LIM domain-containing protein (lims1), Danio rerio

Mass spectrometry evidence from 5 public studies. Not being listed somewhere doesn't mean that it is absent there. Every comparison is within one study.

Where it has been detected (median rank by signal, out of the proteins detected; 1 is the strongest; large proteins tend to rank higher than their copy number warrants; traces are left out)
  PAC2 cells | no. 1400 of 6400 (1 study)
  atrium | no. 1300 of 5300 (1 study)
  ventricle | no. 1500 of 5000 (1 study)
  embryo | no. 3300 of 7700 (1 study)
  larval trunk | no. 3600 of 5700 (1 study)
  larva | no. 4100 of 6000 (1 study)